Q9XSX1 (Calpastatin), Bos taurus

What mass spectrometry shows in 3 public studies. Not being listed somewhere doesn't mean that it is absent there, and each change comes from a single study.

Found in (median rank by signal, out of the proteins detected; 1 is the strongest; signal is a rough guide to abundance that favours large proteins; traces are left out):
rumen epithelium	no. 160 of 3000 (1 study)
arcuate nucleus	no. 1000 of 4300 (1 study)
kidney	no. 2800 of 5200 (1 study)